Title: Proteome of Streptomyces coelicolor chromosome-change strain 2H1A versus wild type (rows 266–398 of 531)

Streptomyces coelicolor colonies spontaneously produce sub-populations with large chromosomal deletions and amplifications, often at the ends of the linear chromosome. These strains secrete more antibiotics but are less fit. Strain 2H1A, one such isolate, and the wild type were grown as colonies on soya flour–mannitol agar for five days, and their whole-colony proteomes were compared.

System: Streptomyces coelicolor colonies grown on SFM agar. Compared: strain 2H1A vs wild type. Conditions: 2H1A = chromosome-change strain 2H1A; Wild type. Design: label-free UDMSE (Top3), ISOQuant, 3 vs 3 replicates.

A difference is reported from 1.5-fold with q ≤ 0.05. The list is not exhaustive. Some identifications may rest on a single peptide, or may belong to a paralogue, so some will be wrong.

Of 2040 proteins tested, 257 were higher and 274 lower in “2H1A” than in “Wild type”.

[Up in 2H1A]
{"symbol": "bfr", "description": "Bacterioferritin", "factor": "2.2-fold", "same direction in": "3/3", "q": 0.04}
{"symbol": "SCO6995", "description": "Protease", "factor": "2.2-fold", "same direction in": "3/3", "q": 0.0005}
{"symbol": "SCO1453", "description": "Luciferase-like domain-containing protein", "factor": "2.2-fold", "same direction in": "3/3", "q": "5e-05"}
{"symbol": "SCO2850", "description": "2-hydroxyhepta-2,4-diene-1,7-dioate isomerase", "factor": "2.1-fold", "same direction in": "3/3", "q": 0.0002}
{"symbol": "SCO7130", "description": "DUF427 domain-containing protein", "factor": "2.1-fold", "same direction in": "3/3", "q": 0.0003}
{"symbol": "SCO2067", "description": "Membrane protein", "factor": "2.1-fold", "same direction in": "3/3", "q": 0.0006}
{"symbol": "SCO2183", "description": "", "factor": "2.1-fold", "same direction in": "3/3", "q": 0.0002}
{"symbol": "SCO6278", "description": "Integral membrane transport protein", "factor": "2.1-fold", "same direction in": "3/3", "q": 0.001}
{"symbol": "SCO0401", "description": "Aminotransferase", "factor": "2.1-fold", "same direction in": "3/3", "q": 0.0008}
{"symbol": "SCO1422", "description": "Membrane protein", "factor": "2.1-fold", "same direction in": "3/3", "q": 0.001}
{"symbol": "SCO1565", "description": "glycerophosphodiester phosphodiesterase", "factor": "2.1-fold", "same direction in": "3/3", "q": 0.002}
{"symbol": "SCO6816", "description": "ABC transporter binding lipoprotein", "factor": "2.1-fold", "same direction in": "3/3", "q": 0.002}
{"symbol": "SCO2363", "description": "ATP/GTP-binding protein", "factor": "2.1-fold", "same direction in": "3/3", "q": 0.02}
{"symbol": "SCO2270", "description": "Membrane protein", "factor": "2.1-fold", "same direction in": "3/3", "q": 0.001}
{"symbol": "SCO6269", "description": "Oxidoreductase beta-subunit", "factor": "2.1-fold", "same direction in": "3/3", "q": 0.03}
{"symbol": "SCO0608", "description": "Regulatory protein", "factor": "2.1-fold", "same direction in": "3/3", "q": "6e-05"}
{"symbol": "SCO2986", "description": "Organic hydroperoxide resistance protein", "factor": "2.1-fold", "same direction in": "3/3", "q": 0.008}
{"symbol": "SCO3918", "description": "Nudix hydrolase domain-containing protein", "factor": "2.1-fold", "same direction in": "3/3", "q": 0.0004}
{"symbol": "SCO0568", "description": "Polyprenyl synthetase", "factor": "2.1-fold", "same direction in": "3/3", "q": 0.0003}
{"symbol": "SCO0331", "description": "Short chain oxidoreductase (Putative secreted protein)", "factor": "2.1-fold", "same direction in": "3/3", "q": 0.0009}
{"symbol": "SCO6102", "description": "assimilatory sulfite reductase (ferredoxin)", "factor": "2.1-fold", "same direction in": "3/3", "q": 0.007}
{"symbol": "SCO6145", "description": "Polymerase/histidinol phosphatase N-terminal domain-containing protein", "factor": "2-fold", "same direction in": "3/3", "q": 0.01}
{"symbol": "SCO7525", "description": "Oxidoreductase", "factor": "2-fold", "same direction in": "3/3", "q": 0.0006}
{"symbol": "SCO0385", "description": "Membrane protein", "factor": "2-fold", "same direction in": "3/3", "q": 0.0002}
{"symbol": "cutR", "description": "Transcriptional regulatory protein CutR", "factor": "2-fold", "same direction in": "3/3", "q": 0.0001}
{"symbol": "SCO3833", "description": "Transcriptional regulator", "factor": "2-fold", "same direction in": "3/3", "q": 0.0009}
{"symbol": "SCO2478", "description": "Reductase", "factor": "2-fold", "same direction in": "3/3", "q": 0.0008}
{"symbol": "SCO6011", "description": "Xylose transport system permease protein XylH", "factor": "2-fold", "same direction in": "3/3", "q": 0.02}
{"symbol": "dao", "description": "D-amino-acid oxidase", "factor": "2-fold", "same direction in": "3/3", "q": 0.0005}
{"symbol": "nadK2", "description": "NAD kinase 2", "factor": "1.9-fold", "same direction in": "3/3", "q": 0.0008}
{"symbol": "SCO2885", "description": "Carboxymuconolactone decarboxylase-like domain-containing protein", "factor": "1.9-fold", "same direction in": "3/3", "q": 0.002}
{"symbol": "SCO2910", "description": "O-phosphoserine sulfhydrylase", "factor": "1.9-fold", "same direction in": "3/3", "q": 0.009}
{"symbol": "SCO2954", "description": "RNA polymerase sigma factor", "factor": "1.9-fold", "same direction in": "3/3", "q": 0.0003}
{"symbol": "SCO0258", "description": "MIP18 family-like domain-containing protein", "factor": "1.9-fold", "same direction in": "3/3", "q": 0.004}
{"symbol": "SCO5857", "description": "FAD-dependent oxidoreductase", "factor": "1.9-fold", "same direction in": "2/2", "q": 0.01}
{"symbol": "sepF1", "description": "Cell division protein SepF 1", "factor": "1.9-fold", "same direction in": "3/3", "q": 0.006}
{"symbol": "SCO1689", "description": "Phosphotransferase", "factor": "1.9-fold", "same direction in": "3/3", "q": 0.02}
{"symbol": "SCO6041", "description": "Coproporphyrinogen III oxidase", "factor": "1.9-fold", "same direction in": "3/3", "q": 0.0004}
{"symbol": "SCO0748", "description": "Hydrolase", "factor": "1.9-fold", "same direction in": "3/3", "q": 0.01}
{"symbol": "SCO6009", "description": "Solute-binding protein", "factor": "1.9-fold", "same direction in": "3/3", "q": 0.0005}
{"symbol": "SCO6027", "description": "Acetyl-coa acetyltransferase (Thiolase)", "factor": "1.9-fold", "same direction in": "3/3", "q": 0.0008}
{"symbol": "SCO4989", "description": "Glycerol operon regulatory protein", "factor": "1.9-fold", "same direction in": "3/3", "q": 0.0007}
{"symbol": "SCO4471", "description": "Secreted protein", "factor": "1.8-fold", "same direction in": "3/3", "q": 0.0008}
{"symbol": "SCO0683", "description": "Roadblock/LAMTOR2 domain-containing protein", "factor": "1.8-fold", "same direction in": "3/3", "q": 0.0002}
{"symbol": "SCO2593", "description": "Uncharacterized protein", "factor": "1.8-fold", "same direction in": "3/3", "q": 0.003}
{"symbol": "SCO1897", "description": "Lactose phosphotransferase system repressor", "factor": "1.8-fold", "same direction in": "3/3", "q": 0.001}
{"symbol": "SCO1690", "description": "Acyl-CoA dehydrogenase", "factor": "1.8-fold", "same direction in": "3/3", "q": 0.001}
{"symbol": "SCO1938", "description": "Glucose-6-phosphate dehydrogenase assembly protein OpcA", "factor": "1.8-fold", "same direction in": "3/3", "q": 0.0005}
{"symbol": "SCO2080", "description": "Pyridoxal phosphate homeostasis protein", "factor": "1.8-fold", "same direction in": "3/3", "q": 0.02}
{"symbol": "SCO0259", "description": "2-deoxy-scyllo-inosamine dehydrogenase", "factor": "1.8-fold", "same direction in": "3/3", "q": 0.01}
{"symbol": "SCO4118", "description": "TetR-family transcriptional regulator", "factor": "1.8-fold", "same direction in": "3/3", "q": 0.0001}
{"symbol": "SCO7193", "description": "Dyp-type peroxidase", "factor": "1.8-fold", "same direction in": "3/3", "q": 0.005}
{"symbol": "trpS1", "description": "Tryptophan--tRNA ligase 1", "factor": "1.8-fold", "same direction in": "3/3", "q": 0.02}
{"symbol": "SCO0395", "description": "Epimerase/dehydratase", "factor": "1.7-fold", "same direction in": "3/3", "q": 0.0005}
{"symbol": "SCO3824", "description": "ABC-type xenobiotic transporter", "factor": "1.7-fold", "same direction in": "3/3", "q": 0.008}
{"symbol": "SCO1596", "description": "histidine kinase", "factor": "1.7-fold", "same direction in": "3/3", "q": 0.0008}
{"symbol": "SCO5178", "description": "Probable adenylyltransferase/sulfurtransferase MoeZ", "factor": "1.7-fold", "same direction in": "3/3", "q": "9e-05"}
{"symbol": "SCO1575", "description": "FAD:protein FMN transferase", "factor": "1.7-fold", "same direction in": "3/3", "q": 0.01}
{"symbol": "SCO1196", "description": "Altered inheritance of mitochondria protein 6", "factor": "1.7-fold", "same direction in": "3/3", "q": 0.02}
{"symbol": "SCO1304", "description": "CoA-binding domain-containing protein", "factor": "1.7-fold", "same direction in": "3/3", "q": 0.002}
{"symbol": "SCO5552", "description": "Regulator", "factor": "1.7-fold", "same direction in": "3/3", "q": 0.0001}
{"symbol": "SCO2505", "description": "ABC-transporter metal-binding lipoprotein", "factor": "1.7-fold", "same direction in": "3/3", "q": 0.009}
{"symbol": "SCO2532", "description": "PhoH-like protein", "factor": "1.7-fold", "same direction in": "3/3", "q": 0.0004}
{"symbol": "recA", "description": "Protein RecA", "factor": "1.7-fold", "same direction in": "3/3", "q": 0.0002}
{"symbol": "SCO1965", "description": "Export associated protein", "factor": "1.7-fold", "same direction in": "3/3", "q": 0.0004}
{"symbol": "SCO2001", "description": "Secreted protein", "factor": "1.7-fold", "same direction in": "3/3", "q": 0.03}

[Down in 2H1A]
{"gene or accession": "SCO4117", "description": "Membrane protein", "factor": "2.1-fold", "same direction in": "3/3", "q": 0.0008}
{"gene or accession": "SCO0714", "description": "Oxidoreductase", "factor": "2-fold", "same direction in": "3/3", "q": 0.01}
{"gene or accession": "SCO5261", "description": "Malate oxidoreductase", "factor": "2-fold", "same direction in": "3/3", "q": 0.0002}
{"gene or accession": "SCO2520", "description": "Membrane protein", "factor": "2-fold", "same direction in": "3/3", "q": 0.0005}
{"gene or accession": "SCO3702", "description": "DNA-binding protein", "factor": "2-fold", "same direction in": "3/3", "q": 0.002}
{"gene or accession": "SCO6622", "description": "ATP/GTP binding protein", "factor": "2-fold", "same direction in": "3/3", "q": 0.03}
{"gene or accession": "ispG2", "description": "4-hydroxy-3-methylbut-2-en-1-yl diphosphate synthase (flavodoxin) 2", "factor": "2-fold", "same direction in": "3/3", "q": 0.004}
{"gene or accession": "SCO4768", "description": "Two-component regulator", "factor": "2-fold", "same direction in": "3/3", "q": 0.001}
{"gene or accession": "hisF", "description": "Imidazole glycerol phosphate synthase subunit HisF", "factor": "2-fold", "same direction in": "3/3", "q": 0.0002}
{"gene or accession": "SCO1785", "description": "Iron-siderophore uptake system ATP-binding component", "factor": "2-fold", "same direction in": "3/3", "q": 0.05}
{"gene or accession": "SCO5798", "description": "Secreted protein", "factor": "2-fold", "same direction in": "3/3", "q": 0.003}
{"gene or accession": "SCO0584", "description": "Cytochrome P450", "factor": "2-fold", "same direction in": "3/3", "q": 0.002}
{"gene or accession": "SCO0592", "description": "FAD-binding PCMH-type domain-containing protein", "factor": "2-fold", "same direction in": "3/3", "q": 0.001}
{"gene or accession": "SCO0666", "description": "", "factor": "2-fold", "same direction in": "3/3", "q": 0.002}
{"gene or accession": "glgE1", "description": "Alpha-1,4-glucan:maltose-1-phosphate maltosyltransferase 1", "factor": "2-fold", "same direction in": "3/3", "q": 0.0002}
{"gene or accession": "SCO1339", "description": "Tetracyclin repressor-like C-terminal group 31 domain-containing protein", "factor": "1.9-fold", "same direction in": "3/3", "q": 0.02}
{"gene or accession": "SCO4480", "description": "TetR-family transcriptional regulatory protein", "factor": "1.9-fold", "same direction in": "3/3", "q": 0.002}
{"gene or accession": "SCO1423", "description": "Glycosyl transferase", "factor": "1.9-fold", "same direction in": "3/3", "q": 0.0008}
{"gene or accession": "SCO4325", "description": "", "factor": "1.9-fold", "same direction in": "3/3", "q": 0.0003}
{"gene or accession": "SCO1773", "description": "Alanine dehydrogenase", "factor": "1.9-fold", "same direction in": "3/3", "q": 0.002}
{"gene or accession": "rpmE", "description": "Large ribosomal subunit protein bL31", "factor": "1.9-fold", "same direction in": "3/3", "q": 0.0001}
{"gene or accession": "SCO1529", "description": "Membrane protein", "factor": "1.9-fold", "same direction in": "3/3", "q": 0.0008}
{"gene or accession": "SCO2792", "description": "", "factor": "1.9-fold", "same direction in": "3/3", "q": "4e-05"}
{"gene or accession": "SCO5250", "description": "", "factor": "1.9-fold", "same direction in": "3/3", "q": 0.03}
{"gene or accession": "SCO3999", "description": "Lipoprotein", "factor": "1.9-fold", "same direction in": "3/3", "q": 0.008}
{"gene or accession": "SCO5725", "description": "ESAT-6-like protein", "factor": "1.9-fold", "same direction in": "3/3", "q": 0.002}
{"gene or accession": "SCO5028", "description": "Protein PhoH2", "factor": "1.9-fold", "same direction in": "3/3", "q": 0.004}
{"gene or accession": "SCO1851", "description": "", "factor": "1.9-fold", "same direction in": "3/3", "q": 0.02}
{"gene or accession": "SCO0948", "description": "Alpha-mannosidase", "factor": "1.9-fold", "same direction in": "3/3", "q": 0.0005}
{"gene or accession": "SCO3187", "description": "Putative regulatory protein FmdB zinc ribbon domain-containing protein", "factor": "1.9-fold", "same direction in": "3/3", "q": 0.001}
{"gene or accession": "SCO6224", "description": "Secreted protein", "factor": "1.9-fold", "same direction in": "3/3", "q": 0.01}
{"gene or accession": "SCO4987", "description": "D-amino acid deaminase", "factor": "1.9-fold", "same direction in": "3/3", "q": 0.004}
{"gene or accession": "SCO4566", "description": "", "factor": "1.8-fold", "same direction in": "3/3", "q": 0.0002}
{"gene or accession": "atpC", "description": "ATP synthase epsilon chain", "factor": "1.8-fold", "same direction in": "3/3", "q": 0.002}
{"gene or accession": "nuoD2", "description": "NADH-quinone oxidoreductase subunit D 2", "factor": "1.8-fold", "same direction in": "3/3", "q": 0.002}
{"gene or accession": "SCO4589", "description": "Aminopeptidase (Putative secreted protein)", "factor": "1.8-fold", "same direction in": "3/3", "q": 0.005}
{"gene or accession": "atpH", "description": "ATP synthase subunit delta", "factor": "1.8-fold", "same direction in": "3/3", "q": 0.0004}
{"gene or accession": "SCO3857", "description": "Regulatory protein", "factor": "1.8-fold", "same direction in": "3/3", "q": 0.0009}
{"gene or accession": "SCO3538", "description": "Uncharacterized protein", "factor": "1.8-fold", "same direction in": "3/3", "q": 0.01}
{"gene or accession": "SCO1626", "description": "Cytochrome P450", "factor": "1.8-fold", "same direction in": "3/3", "q": "3e-05"}
{"gene or accession": "SCO3115", "description": "SUKH-4 family immunity protein", "factor": "1.8-fold", "same direction in": "3/3", "q": 0.01}
{"gene or accession": "SCO6975", "description": "Acetolactate synthase", "factor": "1.8-fold", "same direction in": "3/3", "q": 0.0003}
{"gene or accession": "SCO5100", "description": "GntR-family regulatory protein", "factor": "1.8-fold", "same direction in": "3/3", "q": 0.0008}
{"gene or accession": "psd", "description": "Phosphatidylserine decarboxylase proenzyme", "factor": "1.8-fold", "same direction in": "3/3", "q": 0.003}
{"gene or accession": "SCO1204", "description": "Aldehyde dehydrogenase", "factor": "1.8-fold", "same direction in": "3/3", "q": 0.003}
{"gene or accession": "SCO6411", "description": "Hydrolase", "factor": "1.8-fold", "same direction in": "3/3", "q": 0.001}
{"gene or accession": "SCO5751", "description": "Membrane protein", "factor": "1.8-fold", "same direction in": "3/3", "q": 0.0004}
{"gene or accession": "SCO4908", "description": "RNA polymerase sigma factor", "factor": "1.8-fold", "same direction in": "3/3", "q": 0.0006}
{"gene or accession": "SCO1759", "description": "Transferase", "factor": "1.8-fold", "same direction in": "2/2", "q": 0.03}
{"gene or accession": "SCO3966", "description": "Secreted protein", "factor": "1.8-fold", "same direction in": "3/3", "q": 0.02}
{"gene or accession": "SCO2486", "description": "", "factor": "1.8-fold", "same direction in": "3/3", "q": 0.008}
{"gene or accession": "SCO0739", "description": "Oxidoreductase", "factor": "1.8-fold", "same direction in": "3/3", "q": 0.003}
{"gene or accession": "pyrB", "description": "Aspartate carbamoyltransferase catalytic subunit", "factor": "1.8-fold", "same direction in": "3/3", "q": 0.003}
{"gene or accession": "SCO0588", "description": "", "factor": "1.8-fold", "same direction in": "3/3", "q": 0.002}
{"gene or accession": "SCO5244", "description": "", "factor": "1.8-fold", "same direction in": "3/3", "q": 0.0001}
{"gene or accession": "pth", "description": "Peptidyl-tRNA hydrolase", "factor": "1.8-fold", "same direction in": "2/2", "q": 0.01}
{"gene or accession": "SCO4393", "description": "UPF0309 protein SCO4393", "factor": "1.8-fold", "same direction in": "3/3", "q": 0.006}
{"gene or accession": "ddl", "description": "D-alanine--D-alanine ligase", "factor": "1.8-fold", "same direction in": "3/3", "q": 0.02}
{"gene or accession": "SCO6795", "description": "", "factor": "1.8-fold", "same direction in": "3/3", "q": 0.0006}
{"gene or accession": "SCO3053", "description": "Secreted esterase", "factor": "1.7-fold", "same direction in": "3/3", "q": 0.003}
{"gene or accession": "SCO3951", "description": "Luciferase-like domain-containing protein", "factor": "1.7-fold", "same direction in": "3/3", "q": 0.01}
{"gene or accession": "SCO3296", "description": "Oxidoreductase", "factor": "1.7-fold", "same direction in": "3/3", "q": 0.002}
{"gene or accession": "SCO1105", "description": "Secreted protein", "factor": "1.7-fold", "same direction in": "3/3", "q": 0.01}
{"gene or accession": "SCO6068", "description": "", "factor": "1.7-fold", "same direction in": "3/3", "q": 0.01}
{"gene or accession": "SCO6312", "description": "", "factor": "1.7-fold", "same direction in": "3/3", "q": 0.0006}
{"gene or accession": "SCO1629", "description": "", "factor": "1.7-fold", "same direction in": "3/3", "q": 0.003}
{"gene or accession": "SCO3967", "description": "Conserved hypothetical membrane protein", "factor": "1.7-fold", "same direction in": "3/3", "q": 0.01}